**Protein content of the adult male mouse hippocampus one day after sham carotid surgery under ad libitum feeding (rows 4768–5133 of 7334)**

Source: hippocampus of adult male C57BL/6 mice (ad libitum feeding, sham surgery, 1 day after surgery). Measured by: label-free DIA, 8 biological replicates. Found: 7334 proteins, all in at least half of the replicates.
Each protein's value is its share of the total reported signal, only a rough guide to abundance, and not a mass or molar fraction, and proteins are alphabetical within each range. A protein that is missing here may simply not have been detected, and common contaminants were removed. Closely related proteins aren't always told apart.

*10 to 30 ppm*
Abca5; Abca9; Abcc4; Abhd5; Actl6a; Acvr2a; Aif1; Aldh1l2; Anapc2; Anapc5; Ankib1; Ankrd34b; Arfgap3; Arhgap6; Arhgef10l; Arhgef18; Arhgef25; Arid1a; Arl10; Arl2bp; Armcx2; Arpc1b; Arpp21.
Atg14; Atp6v0a2; Atxn1; Azi2; B3glct; B630019K06Rik; Babam1; Bacc1; Baz1b; Bcap31; Bgn; Brap; Brd4; Ca1; Cachd1; Casp3; Ccp110; Cdk11b; Cdk9; Cdkn1b; Cend1; Cfap20; Cfap298.
Chd5; Chgb; Chka; Chn2; Chpf; Chrm1; Chrm3; Ciao2b; Ciao3; Clic6; Cog5; Crcp; Csnk1e; Cstf2t; Ctc1; Cul9; Cxxc1; Cyb5r4; Cyp2j9; D17h6s53e; D3Ertd751e; Dact3; Dbndd1.
Dcun1d2; Dcx; Degs1; Desi1; Dhx57; Dhx8; Dis3; Dnajc10; Dnajc16; Dnajc2; Dnlz; Dok6; Dtnb; Dusp23; Dym; Dync2h1; Dync2i2; Dzip3; Ebag9; Ece1; Edc3; Edf1; Eeig1.
Eif2s3y; Elac2; Elp5; Enpp4; Esam; Etnk1; Exosc9; Fam117b; Fam151b; Fam20b; Fam219a; Fbxw11; Fgfr1op2; Fkbpl; Flywch1; Frmpd3; Frs3; Fxn; Gabrd; Galnt2; Garnl3; Gatb; Gcc2.
Gjc2; Gnl3l; Golga4; Gosr1; Grik5; Grsf1; Gstt3; Gtf2b; Gtf3c1; Gtpbp4; Guf1; H2-L; Hcn3; Hecw1; Hemk2; Hk2; Hsd17b7; Htatip2; Hykk; Ica1l; Icmt; Ids; Ift122.
Ift56; Ift70b; Ighg2c; Ikbkb; Il1rapl1; Ilkap; Inpp5b; Ireb2; Irf2bpl; Irf3; Itga7; Itih1; Itih5; Itpr2; Kat7; Kcnj11; Kdm1a; Kiaa0319l; Kif1b; Krit1; Lancl3; Las1l; Lemd2.
Lgmn; Limk1; Lonp2; Lpcat2; Lrrc8d; Lrrfip2; Lrrtm3; Lsm2; Luc7l3; Mad1l1; Maea; Maged1; Map3k10; Mb21d2; Mbd3; Mblac1; Mdga1; Mettl16; Mgst1; Mical1; Mlip; Mmp17; Mocs2.
Morn4; Mpv17; Mrpl2; Mrpl27; Mrpl3; Mrpl30; Mrps18b; Mrps35; Msh2; Mtm1; Mtr; Mttp; Mul1; Myorg; Nacc1; Nadk; Ncbp2; Nemf; Neto1; Nfix; Nherf2; Npepl1; Nprl2.
Nt5e; Nub1; Nubp1; Nup58; Nup85; Nyap1; Otulin; Pank2; Pcdh7; Pcdhga9; Pcif1; Pdzd11; Pdzd2; Pex16; Pex19; Phax; Phlpp1; Pi4kb; Pih1d1; Pip5k1b; Pld2; Plekha6; Plscr3.
Pofut2; Poldip3; Polr2d; Polr2g; Pom121; Ppp1r12b; Ppp1r37; Ppp4r3a; Prkg2; Prph; Prrc1; Psme4; Ptar1; Ptgs1; Ptpdc1; Pum2; Pym1; Q3TQI7 (Splicing factor C9orf78 homolog); Rab28; Rad21; Rasgrp2; Rcbtb1; Rer1.
Ric8b; Ripor2; Rnf170; Rpa2; Rpa3; Rpap1; Rps6kc1; Rrm2b; Rtkn; Rtl8b; Rwdd4; S100a9; Saraf; Sart1; Satb1; Sbf2; Scly; Sco2; Scrn2; Sdsl; Selenoi; Sema4f; Sepsecs.
Serac1; Serpina1b; Setdb1; Sez6; Sgsm3; Sh3bp4; Sh3pxd2a; Sh3rf1; Sipa1l2; Sirt3; Slc12a7; Slc1a6; Slc25a40; Slc35e1; Slc39a6; Slc6a8; Slit3; Smad1; Smarcd3; Smndc1; Smpdl3b; Snap23; Snx13.
Snx14; Sparc; Specc1l; Spred3; Spryd3; Spta1; Ssu72; Steap3; Stom; Stx18; Sun1; Supt4h1a/Supt4h1b; Sybu; Sympk; Sytl2; Tada3; Taf6l; Tafa1; Tbc1d1; Tbc1d22a; Tbl2; Tbpl1; Tcf25.
Tdrd7; Tfcp2; Tfip11; Tgs1; Thbs4; Thoc2; Thoc5; Tmcc3; Tmed8; Tmeff2; Tmem126b; Tmem163; Tmem229a; Trip4; Trmt5; Trmt61a; Trp53i11; Trpm3; Trrap; Tspan14; Ttc5; Ttc9; Tubg2.
Txlna; Ubap2; Ubp1; Unc5c; Use1; Vcpkmt; Vps37a; Wdr4; Wipf1; Wwp1; Xdh; Xxylt1; Ypel5; Ythdc2; Zbtb18; Zc3h14; Zcchc8; Zeb2; Zfyve9; Zmym3; Zng1.